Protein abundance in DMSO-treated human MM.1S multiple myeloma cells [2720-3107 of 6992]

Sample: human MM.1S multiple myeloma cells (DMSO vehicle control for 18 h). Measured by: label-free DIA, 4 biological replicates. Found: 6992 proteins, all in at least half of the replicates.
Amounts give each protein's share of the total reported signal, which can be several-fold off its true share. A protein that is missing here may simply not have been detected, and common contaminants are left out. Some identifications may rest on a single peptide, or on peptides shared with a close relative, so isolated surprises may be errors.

| symbol | protein | amount (ppm) |
| --- | --- | --- |
| SUGP1 | SURP and G-patch domain-containing protein 1 | 37 |
| KCTD12 | BTB/POZ domain-containing protein KCTD12 | 37 |
| ARFGEF3 | Brefeldin A-inhibited guanine nucleotide-exchange protein 3 | 37 |
| HSH2D | Hematopoietic SH2 domain-containing protein | 37 |
| LEMD3 | Inner nuclear membrane protein Man1 | 37 |
| MROH1 | Maestro heat-like repeat-containing protein family member 1 | 37 |
| ROCK2 | Rho-associated protein kinase 2 | 37 |
| NOL10 | Nucleolar protein 10 | 37 |
| HYCC1 | Hyccin | 37 |
| UGP2 | UTP--glucose-1-phosphate uridylyltransferase | 37 |
| KIF22 | Kinesin-like protein KIF22 | 37 |
| RABEP2 | Rab GTPase-binding effector protein 2 | 37 |
| IRF3 | Interferon regulatory factor 3 | 37 |
| RWDD4 | RWD domain-containing protein 4 | 37 |
| NUP188 | Nucleoporin NUP188 | 37 |
| GPRIN3 | G protein-regulated inducer of neurite outgrowth 3 | 37 |
| PPM1A | Protein phosphatase 1A | 37 |
| TMEM63A | Mechanosensitive cation channel TMEM63A | 37 |
| GATM | Glycine amidinotransferase, mitochondrial | 37 |
| PLA2G15 | Lysosomal phospholipase A and acyltransferase | 37 |
| FHIP2A | FHF complex subunit HOOK interacting protein 2A | 37 |
| AAMP | Angio-associated migratory cell protein | 37 |
| DENND10/DENND10P1 | DENN domain-containing protein 10 | 37 |
| SSR4 | Translocon-associated protein subunit delta | 37 |
| DOK1 | Docking protein 1 | 37 |
| SGK3 | Serine/threonine-protein kinase Sgk3 | 36 |
| LSM14B | Protein LSM14 homolog B | 36 |
| PRP4K | Serine/threonine-protein kinase PRP4 homolog | 36 |
| AFTPH | Aftiphilin | 36 |
| MRPS23 | Small ribosomal subunit protein mS23 | 36 |
| BUD13 | BUD13 homolog | 36 |
| GATD1 | Glutamine amidotransferase-like class 1 domain-containing protein 1 | 36 |
| NDUFA6 | NADH dehydrogenase [ubiquinone] 1 alpha subcomplex subunit 6 | 36 |
| SLC1A4 | Neutral amino acid transporter A | 36 |
| SNTB2 | Beta-2-syntrophin | 36 |
| ANKZF1 | tRNA endonuclease ANKZF1 | 36 |
| CCNA2 | Cyclin-A2 | 36 |
| POLR2F | DNA-directed RNA polymerases I, II, and III subunit RPABC2 | 36 |
| RAD1 | Cell cycle checkpoint protein RAD1 | 36 |
| PATL1 | Protein PAT1 homolog 1 | 36 |
| HMGCL | Hydroxymethylglutaryl-CoA lyase, mitochondrial | 36 |
| PACSIN2 | Protein kinase C and casein kinase substrate in neurons protein 2 | 36 |
| COX20 | Cytochrome c oxidase assembly protein COX20, mitochondrial | 36 |
| MAPK14 | Mitogen-activated protein kinase 14 | 36 |
| DHX30 | ATP-dependent RNA helicase DHX30 | 36 |
| RAB18 | Ras-related protein Rab-18 | 36 |
| CRYZ | Quinone oxidoreductase | 36 |
| JUND | Transcription factor JunD | 36 |
| MRPL21 | Large ribosomal subunit protein bL21m | 36 |
| MAP4K1 | Mitogen-activated protein kinase kinase kinase kinase 1 | 36 |
| CNPY4 | Protein canopy homolog 4 | 36 |
| RNF181 | E3 ubiquitin-protein ligase RNF181 | 36 |
| VPS8 | Vacuolar protein sorting-associated protein 8 homolog | 36 |
| BABAM1 | BRISC and BRCA1-A complex member 1 | 36 |
| ZC3HC1 | Zinc finger C3HC-type protein 1 | 36 |
| INTS14 | Integrator complex subunit 14 | 36 |
| THAP12 | 52 kDa repressor of the inhibitor of the protein kinase | 36 |
| TMA16 | Translation machinery-associated protein 16 | 36 |
| CDK9 | Cyclin-dependent kinase 9 | 36 |
| CHMP1A | Charged multivesicular body protein 1a | 36 |
| CLPTM1L | Lipid scramblase CLPTM1L | 36 |
| LACTB2 | Endoribonuclease LACTB2 | 36 |
| CBR4 | 3-oxoacyl-[acyl-carrier-protein] reductase | 36 |
| ABT1 | Activator of basal transcription 1 | 36 |
| PTCD3 | Small ribosomal subunit protein mS39 | 36 |
| PDLIM5 | PDZ and LIM domain protein 5 | 36 |
| MORC2 | ATPase MORC2 | 36 |
| DBT | Lipoamide acyltransferase component of branched-chain alpha-keto acid dehydrogenase complex, mitochondrial | 35 |
| RANBP9 | Ran-binding protein 9 | 35 |
| SRGAP2/SRGAP1 | SLIT-ROBO Rho GTPase-activating protein 2 | 35 |
| USP36 | Ubiquitin carboxyl-terminal hydrolase 36 | 35 |
| HDHD2 | Haloacid dehalogenase-like hydrolase domain-containing protein 2 | 35 |
| ILK | Scaffold protein ILK | 35 |
| PALD1 | Paladin | 35 |
| ASCC3 | Activating signal cointegrator 1 complex subunit 3 | 35 |
| OTUD6B | Deubiquitinase OTUD6B | 35 |
| MYO5B | Unconventional myosin-Vb | 35 |
| DTD1 | D-aminoacyl-tRNA deacylase 1 | 35 |
| ATP5ME | ATP synthase F(0) complex subunit e, mitochondrial | 35 |
| TAF7 | Transcription initiation factor TFIID subunit 7 | 35 |
| AHCTF1 | Protein ELYS | 35 |
| RSRC2 | Arginine/serine-rich coiled-coil protein 2 | 35 |
| NBN | Nibrin | 35 |
| VDAC1 | Non-selective voltage-gated ion channel VDAC1 | 35 |
| ASH2L | Set1/Ash2 histone methyltransferase complex subunit ASH2 | 35 |
| CASP4 | Caspase-4 | 35 |
| MVD | Diphosphomevalonate decarboxylase | 35 |
| HMCES | Abasic site processing protein HMCES | 35 |
| GSS | Glutathione synthetase | 35 |
| WDR44 | WD repeat-containing protein 44 | 35 |
| OS9 | Protein OS-9 | 35 |
| NMI | N-myc-interactor | 35 |
| SAP130 | Histone deacetylase complex subunit SAP130 | 35 |
| MCRIP1 | Mapk-regulated corepressor-interacting protein 1 | 35 |
| RRP8 | Ribosomal RNA-processing protein 8 | 35 |
| GTF3C3 | General transcription factor 3C polypeptide 3 | 35 |
| NDUFA4 | Cytochrome c oxidase subunit NDUFA4 | 35 |
| MMS19 | MMS19 nucleotide excision repair protein homolog | 35 |
| TOX4 | TOX high mobility group box family member 4 | 35 |
| PPOX | Protoporphyrinogen oxidase | 35 |
| AMPD2 | AMP deaminase 2 | 35 |
| UBE4B | Ubiquitin conjugation factor E4 B | 35 |
| WIPI2 | WD repeat domain phosphoinositide-interacting protein 2 | 35 |
| DDX41 | Probable ATP-dependent RNA helicase DDX41 | 35 |
| NT5C3A | Cytosolic 5'-nucleotidase 3A | 35 |
| ZGPAT | Zinc finger CCCH-type with G patch domain-containing protein | 35 |
| DCAF1 | DDB1- and CUL4-associated factor 1 | 35 |
| PDCD11 | Protein RRP5 homolog | 35 |
| DENR | Density-regulated protein | 35 |
| NDC80 | Kinetochore protein NDC80 homolog | 35 |
| FCHSD2 | F-BAR and double SH3 domains protein 2 | 35 |
| CCDC93 | Coiled-coil domain-containing protein 93 | 35 |
| TRMT6 | tRNA (adenine(58)-N(1))-methyltransferase non-catalytic subunit TRM6 | 35 |
| COA7 | Cytochrome c oxidase assembly factor 7 | 35 |
| SEC23A | Protein transport protein Sec23A | 35 |
| REPS1 | RalBP1-associated Eps domain-containing protein 1 | 35 |
| SPEN | Msx2-interacting protein | 35 |
| PPP4R3A | Serine/threonine-protein phosphatase 4 regulatory subunit 3A | 34 |
| NIT1 | Deaminated glutathione amidase | 34 |
| VRK1 | Serine/threonine-protein kinase VRK1 | 34 |
| MPHOSPH6 | M-phase phosphoprotein 6 | 34 |
| NGLY1 | Peptide-N(4)-(N-acetyl-beta-glucosaminyl)asparagine amidase | 34 |
| MDC1 | Mediator of DNA damage checkpoint protein 1 | 34 |
| MTOR | Serine/threonine-protein kinase mTOR | 34 |
| TNFAIP3 | Tumor necrosis factor alpha-induced protein 3 | 34 |
| CIZ1 | Cip1-interacting zinc finger protein | 34 |
| CDC27 | Cell division cycle protein 27 homolog | 34 |
| MRPS5 | Small ribosomal subunit protein uS5m | 34 |
| DSP | Desmoplakin | 34 |
| DNAJB6/DNAJB2/DNAJB8 | DnaJ homolog subfamily B member 6 | 34 |
| DCP1A | mRNA-decapping enzyme 1A | 34 |
| CDC16 | Cell division cycle protein 16 homolog | 34 |
| BORCS6 | BLOC-1-related complex subunit 6 | 34 |
| METTL26 | Methyltransferase-like 26 | 34 |
| IFI35 | Interferon-induced 35 kDa protein | 34 |
| BLOC1S3 | Biogenesis of lysosome-related organelles complex 1 subunit 3 | 34 |
| TSR2 | Pre-rRNA-processing protein TSR2 homolog | 34 |
| POLDIP2 | Polymerase delta-interacting protein 2 | 34 |
| NKAP | NF-kappa-B-activating protein | 34 |
| ASF1B | Histone chaperone ASF1B | 34 |
| RIF1 | Telomere-associated protein RIF1 | 34 |
| CELF2 | CUGBP Elav-like family member 2 | 34 |
| MRPL46 | Large ribosomal subunit protein mL46 | 34 |
| BOLA3 | BolA-like protein 3 | 34 |
| RBM28 | RNA-binding protein 28 | 34 |
| GTF3C1 | General transcription factor 3C polypeptide 1 | 34 |
| ACAP1 | Arf-GAP with coiled-coil, ANK repeat and PH domain-containing protein 1 | 34 |
| PDE5A | cGMP-specific 3',5'-cyclic phosphodiesterase | 34 |
| MAPKAPK2 | MAP kinase-activated protein kinase 2 | 34 |
| HDHD3 | Haloacid dehalogenase-like hydrolase domain-containing protein 3 | 34 |
| PMF1 | Polyamine-modulated factor 1 | 34 |
| LRRFIP2 | Leucine-rich repeat flightless-interacting protein 2 | 34 |
| HEATR3 | HEAT repeat-containing protein 3 | 34 |
| DCP1B | mRNA-decapping enzyme 1B | 34 |
| KRI1 | Protein KRI1 homolog | 34 |
| SRGN | Serglycin | 34 |
| PFKFB2 | 6-phosphofructo-2-kinase/fructose-2,6-bisphosphatase 2 | 34 |
| MICAL3 | [F-actin]-monooxygenase MICAL3 | 34 |
| IMMT | MICOS complex subunit MIC60 | 34 |
| GNG5/GNG5B | Guanine nucleotide-binding protein G(I)/G(S)/G(O) subunit gamma-5 | 34 |
| ATP2C1 | Calcium-transporting ATPase type 2C member 1 | 34 |
| CBFB | Core-binding factor subunit beta | 34 |
| POLR3A | DNA-directed RNA polymerase III subunit RPC1 | 34 |
| PANK4 | 4'-phosphopantetheine phosphatase | 34 |
| VPS51 | Vacuolar protein sorting-associated protein 51 homolog | 34 |
| KAT2B | Histone acetyltransferase KAT2B | 34 |
| CISD1 | CDGSH iron-sulfur domain-containing protein 1 | 34 |
| TMED8 | Protein TMED8 | 33 |
| DCUN1D4/DCUN1D5 | DCN1-like protein 4 | 33 |
| ERAL1 | GTPase Era, mitochondrial | 33 |
| LARS2 | Leucine--tRNA ligase, mitochondrial | 33 |
| VPS36 | Vacuolar protein-sorting-associated protein 36 | 33 |
| PPP2R5E | Serine/threonine-protein phosphatase 2A 56 kDa regulatory subunit epsilon isoform | 33 |
| MRPL16 | Large ribosomal subunit protein uL16m | 33 |
| PAWR | PRKC apoptosis WT1 regulator protein | 33 |
| HIRA | Protein HIRA | 33 |
| RASA2 | Ras GTPase-activating protein 2 | 33 |
| UTP20 | Small subunit processome component 20 homolog | 33 |
| MRPS9 | Small ribosomal subunit protein uS9m | 33 |
| VCL | Vinculin | 33 |
| NAA25 | N-alpha-acetyltransferase 25, NatB auxiliary subunit | 33 |
| DLST | Dihydrolipoyllysine-residue succinyltransferase component of 2-oxoglutarate dehydrogenase complex, mitochondrial | 33 |
| FBXO22 | F-box only protein 22 | 33 |
| ASAP1 | Arf-GAP with SH3 domain, ANK repeat and PH domain-containing protein 1 | 33 |
| NDUFS4 | NADH dehydrogenase [ubiquinone] iron-sulfur protein 4, mitochondrial | 33 |
| SMARCD1 | SWI/SNF-related matrix-associated actin-dependent regulator of chromatin subfamily D member 1 | 33 |
| MAP7 | Ensconsin | 33 |
| CARNMT1 | Carnosine N-methyltransferase | 33 |
| ACOT8 | Acyl-coenzyme A thioesterase 8 | 33 |
| COBLL1 | Cordon-bleu protein-like 1 | 33 |
| STXBP1 | Syntaxin-binding protein 1 | 33 |
| NOL3 | Nucleolar protein 3 | 33 |
| AKAP8L | A-kinase anchor protein 8-like | 33 |
| COX7A2 | Cytochrome c oxidase subunit 7A2, mitochondrial | 33 |
| DSN1 | Kinetochore-associated protein DSN1 homolog | 33 |
| TBCEL | Tubulin-specific chaperone cofactor E-like protein | 33 |
| ANXA1 | Annexin A1 | 33 |
| DBR1 | Lariat debranching enzyme | 33 |
| PHRF1 | PHD and RING finger domain-containing protein 1 | 33 |
| LDAH | Lipid droplet-associated hydrolase | 33 |
| C1orf122 | Uncharacterized protein C1orf122 | 33 |
| EXOC7 | Exocyst complex component 7 | 33 |
| MASTL | Serine/threonine-protein kinase greatwall | 33 |
| WASHC4 | WASH complex subunit 4 | 33 |
| CIAO2A | Cytosolic iron-sulfur assembly component 2A | 33 |
| ARAF | Serine/threonine-protein kinase A-Raf | 33 |
| GFM2 | Ribosome-releasing factor 2, mitochondrial | 33 |
| ASDURF | ASNSD1 upstream open reading frame protein | 33 |
| VPS13A | Intermembrane lipid transfer protein VPS13A | 33 |
| AMPD1/AMPD3 | AMP deaminase 1 | 33 |
| HEATR5B | HEAT repeat-containing protein 5B | 33 |
| HOMER3 | Homer protein homolog 3 | 33 |
| VPS53 | Vacuolar protein sorting-associated protein 53 homolog | 33 |
| EMC8 | ER membrane protein complex subunit 8 | 33 |
| ERI3 | ERI1 exoribonuclease 3 | 33 |
| FADD | FAS-associated death domain protein | 33 |
| BDH1 | D-beta-hydroxybutyrate dehydrogenase, mitochondrial | 32 |
| TUBGCP3 | Gamma-tubulin complex component 3 | 32 |
| CADM1 | Cell adhesion molecule 1 | 32 |
| TESC | Calcineurin B homologous protein 3 | 32 |
| ELP3 | Elongator complex protein 3 | 32 |
| HIP1/HIP1R | Huntingtin-interacting protein 1 | 32 |
| BCL7B | B-cell CLL/lymphoma 7 protein family member B | 32 |
| DCTN4 | Dynactin subunit 4 | 32 |
| ARL8A | ADP-ribosylation factor-like protein 8A | 32 |
| COMMD3 | COMM domain-containing protein 3 | 32 |
| ORC3 | Origin recognition complex subunit 3 | 32 |
| CENPF | Centromere protein F | 32 |
| SULT1A3/SULT1A4 | Sulfotransferase 1A3 | 32 |
| ZFP36L2/ZFP36L1 | mRNA decay activator protein ZFP36L2 | 32 |
| METTL3 | N(6)-adenosine-methyltransferase catalytic subunit METTL3 | 32 |
| OARD1 | ADP-ribose glycohydrolase OARD1 | 32 |
| PLOD3 | Multifunctional procollagen lysine hydroxylase and glycosyltransferase LH3 | 32 |
| MED23 | Mediator of RNA polymerase II transcription subunit 23 | 32 |
| GOLGA3 | Golgin subfamily A member 3 | 32 |
| ELL | RNA polymerase II elongation factor ELL | 32 |
| DIS3L2 | DIS3-like exonuclease 2 | 32 |
| ELF1 | ETS-related transcription factor Elf-1 | 32 |
| SULT1A1/SULT1A2 | Sulfotransferase 1A1 | 32 |
| NCAPD3 | Condensin-2 complex subunit D3 | 32 |
| QRICH1 | Transcriptional regulator QRICH1 | 32 |
| PLCL2 | Inactive phospholipase C-like protein 2 | 32 |
| SCAMP1 | Secretory carrier-associated membrane protein 1 | 32 |
| ATF7IP | Activating transcription factor 7-interacting protein 1 | 32 |
| GMNN | Geminin | 32 |
| SLAIN1 | SLAIN motif-containing protein 1 | 32 |
| MAP2 | Microtubule-associated protein 2 | 32 |
| TMC6 | Transmembrane channel-like protein 6 | 32 |
| EPHX2 | Bifunctional epoxide hydrolase 2 | 32 |
| CUEDC2 | CUE domain-containing protein 2 | 32 |
| PKLR | Pyruvate kinase PKLR | 32 |
| CCNK | Cyclin-K | 32 |
| ARHGEF11 | Rho guanine nucleotide exchange factor 11 | 32 |
| MAIP1 | m-AAA protease-interacting protein 1, mitochondrial | 32 |
| PLEK | Pleckstrin | 32 |
| COMMD5 | COMM domain-containing protein 5 | 32 |
| GALE | UDP-glucose 4-epimerase | 32 |
| RIPK1 | Receptor-interacting serine/threonine-protein kinase 1 | 32 |
| RAD9A | Cell cycle checkpoint control protein RAD9A | 32 |
| NCF1/NCF1B/NCF1C | Neutrophil cytosol factor 1 | 32 |
| GIT2 | ARF GTPase-activating protein GIT2 | 32 |
| RAB11FIP1 | Rab11 family-interacting protein 1 | 32 |
| GBP1/GBP2 | Guanylate-binding protein 1 | 32 |
| EDEM3 | ER degradation-enhancing alpha-mannosidase-like protein 3 | 32 |
| RAMAC/RAMACL | RNA guanine-N7 methyltransferase activating subunit | 32 |
| PEG10 | Retrotransposon-derived protein PEG10 | 32 |
| UQCC2 | Ubiquinol-cytochrome c reductase complex assembly factor 2 | 32 |
| HSP90AA4P | Putative heat shock protein HSP 90-alpha A4 | 32 |
| TBK1 | Serine/threonine-protein kinase TBK1 | 32 |
| NUDT19 | Acyl-coenzyme A diphosphatase NUDT19 | 32 |
| ARHGEF18 | Rho guanine nucleotide exchange factor 18 | 32 |
| PIK3C3 | Phosphatidylinositol 3-kinase catalytic subunit type 3 | 32 |
| ATXN3 | Ataxin-3 | 32 |
| GPHN | Gephyrin | 32 |
| FCHO1 | F-BAR domain only protein 1 | 32 |
| GAS6 | Growth arrest-specific protein 6 | 32 |
| RPS6KB2 | Ribosomal protein S6 kinase beta-2 | 32 |
| TBCC | Tubulin-specific chaperone C | 31 |
| MIOS | GATOR2 complex protein MIOS | 31 |
| MED20 | Mediator of RNA polymerase II transcription subunit 20 | 31 |
| PDCL3 | Phosducin-like protein 3 | 31 |
| SHCBP1 | SHC SH2 domain-binding protein 1 | 31 |
| PGPEP1 | Pyroglutamyl-peptidase 1 | 31 |
| WDR55 | WD repeat-containing protein 55 | 31 |
| SFSWAP | Splicing factor, suppressor of white-apricot homolog | 31 |
| MCAT | Malonyl-CoA-acyl carrier protein transacylase, mitochondrial | 31 |
| UVRAG | UV radiation resistance-associated gene protein | 31 |
| MRPL39 | Large ribosomal subunit protein mL39 | 31 |
| BPGM | Bisphosphoglycerate mutase | 31 |
| WIZ | Protein Wiz | 31 |
| BRCC3 | Lys-63-specific deubiquitinase BRCC36 | 31 |
| MVB12A | Multivesicular body subunit 12A | 31 |
| DCAF13 | DDB1- and CUL4-associated factor 13 | 31 |
| PI4KB | Phosphatidylinositol 4-kinase beta | 31 |
| NF2 | Merlin | 31 |
| FLOT1 | Flotillin-1 | 31 |
| KDM5C | Lysine-specific demethylase 5C | 31 |
| TJP2 | Tight junction protein 2 | 31 |
| TCOF1 | Treacle protein | 31 |
| TRAF2 | TNF receptor-associated factor 2 | 31 |
| CNOT4 | CCR4-NOT transcription complex subunit 4 | 31 |
| UTP3 | Something about silencing protein 10 | 31 |
| VRK3 | Serine/threonine-protein kinase VRK3 | 31 |
| CYC1 | Cytochrome c1, heme protein, mitochondrial | 31 |
| WDR3 | WD repeat-containing protein 3 | 31 |
| TARBP2 | RISC-loading complex subunit TARBP2 | 31 |
| RNASEH2B | Ribonuclease H2 subunit B | 31 |
| XRN1 | 5'-3' exoribonuclease 1 | 31 |
| LETM1 | Mitochondrial proton/calcium exchanger protein | 31 |
| COG4 | Conserved oligomeric Golgi complex subunit 4 | 31 |
| NOC4L | Nucleolar complex protein 4 homolog | 31 |
| APOBEC3F | DNA dC->dU-editing enzyme APOBEC-3F | 31 |
| ATF2 | Cyclic AMP-dependent transcription factor ATF-2 | 31 |
| LY9 | T-lymphocyte surface antigen Ly-9 | 31 |
| SMG9 | Nonsense-mediated mRNA decay factor SMG9 | 31 |
| TP53RK | EKC/KEOPS complex subunit TP53RK | 31 |
| KIAA1217 | Sickle tail protein homolog | 31 |
| PIP4K2C | Phosphatidylinositol 5-phosphate 4-kinase type-2 gamma | 31 |
| ARL2BP | ADP-ribosylation factor-like protein 2-binding protein | 31 |
| THOC6 | THO complex subunit 6 | 31 |
| DIP2B | Disco-interacting protein 2 homolog B | 31 |
| DPF3 | Zinc finger protein DPF3 | 31 |
| MYD88 | Myeloid differentiation primary response protein MyD88 | 31 |
| PUS1 | Pseudouridylate synthase 1 homolog | 31 |
| PLK1 | Serine/threonine-protein kinase PLK1 | 31 |
| STAT6 | Signal transducer and activator of transcription 6 | 31 |
| PPIP5K2 | Inositol hexakisphosphate and diphosphoinositol-pentakisphosphate kinase 2 | 31 |
| DDB2 | DNA damage-binding protein 2 | 31 |
| RPP40 | Ribonuclease P protein subunit p40 | 30 |
| NADK2 | NAD kinase 2, mitochondrial | 30 |
| TNKS1BP1 | 182 kDa tankyrase-1-binding protein | 30 |
| NIPBL | Nipped-B-like protein | 30 |
| SCFD2 | Sec1 family domain-containing protein 2 | 30 |
| CAPN7 | Calpain-7 | 30 |
| DNAAF10 | Dynein axonemal assembly factor 10 | 30 |
| SZRD1 | SUZ RNA-binding domain-containing | 30 |
| DPH1 | 2-(3-amino-3-carboxypropyl)histidine synthase subunit 1 | 30 |
| NSUN4 | 5-cytosine rRNA methyltransferase NSUN4 | 30 |
| RNF214 | RING finger protein 214 | 30 |
| RPUSD2 | Pseudouridylate synthase RPUSD2 | 30 |
| FBXL8 | F-box/LRR-repeat protein 8 | 30 |
| ROCK1 | Rho-associated protein kinase 1 | 30 |
| NCF2 | Neutrophil cytosol factor 2 | 30 |
| WIPI1 | WD repeat domain phosphoinositide-interacting protein 1 | 30 |
| ACOT9 | Acyl-coenzyme A thioesterase 9, mitochondrial | 30 |
| DIS3 | Exosome complex exonuclease RRP44 | 30 |
| PUM2 | Pumilio homolog 2 | 30 |
| GABARAPL2 | Gamma-aminobutyric acid receptor-associated protein-like 2 | 30 |
| PSME4 | Proteasome activator complex subunit 4 | 30 |
| CUL5 | Cullin-5 | 30 |
| POP1 | Ribonucleases P/MRP protein subunit POP1 | 30 |
| M6PR | Cation-dependent mannose-6-phosphate receptor | 30 |
| TAPBP | Tapasin | 30 |
| INTS3 | Integrator complex subunit 3 | 30 |
| TDP2 | Tyrosyl-DNA phosphodiesterase 2 | 30 |
| NOC3L | Nucleolar complex protein 3 homolog | 30 |
| GOLPH3L | Golgi phosphoprotein 3-like | 30 |
| POU2F1 | POU domain, class 2, transcription factor 1 | 30 |
| TOM1L2 | TOM1-like protein 2 | 30 |
| UTP6 | U3 small nucleolar RNA-associated protein 6 homolog | 30 |
| MRPL35 | Large ribosomal subunit protein bL35m | 30 |
| NBEAL2 | Neurobeachin-like protein 2 | 30 |
| PIK3CG | Phosphatidylinositol 4,5-bisphosphate 3-kinase catalytic subunit gamma isoform | 30 |
| CARMIL1 | F-actin-uncapping protein LRRC16A | 30 |
| PYGO2 | Pygopus homolog 2 | 30 |
| TRAPPC1 | Trafficking protein particle complex subunit 1 | 30 |
| WASHC5 | WASH complex subunit 5 | 30 |
| TRIM26 | Tripartite motif-containing protein 26 | 30 |
| MRPL32 | Large ribosomal subunit protein bL32m | 30 |
| INO80E | INO80 complex subunit E | 30 |
| INO80D | INO80 complex subunit D | 30 |
| LAMTOR4 | Ragulator complex protein LAMTOR4 | 30 |
| IFT25 | Intraflagellar transport protein 25 homolog | 30 |
| TRIM21 | E3 ubiquitin-protein ligase TRIM21 | 30 |
| RUNX2 | Runt-related transcription factor 2 | 30 |
| CTSZ | Cathepsin Z | 30 |
| SYF2 | Pre-mRNA-splicing factor SYF2 | 30 |
| SGTB | Small glutamine-rich tetratricopeptide repeat-containing protein beta | 30 |
| SS18 | Protein SSXT | 30 |
| MGME1 | Mitochondrial genome maintenance exonuclease 1 | 30 |
| PPIL2 | RING-type E3 ubiquitin-protein ligase PPIL2 | 30 |
| NDUFB6 | NADH dehydrogenase [ubiquinone] 1 beta subcomplex subunit 6 | 30 |
| COX19 | Cytochrome c oxidase assembly protein COX19 | 30 |
| ATM | Serine-protein kinase ATM | 30 |
| RAD51AP1 | RAD51-associated protein 1 | 30 |
| STIM1 | Stromal interaction molecule 1 | 30 |
| MAGEA1/MAGEA4/MAGEA8/… | Melanoma-associated antigen 1 | 30 |
| CWC27 | Spliceosome-associated protein CWC27 homolog | 30 |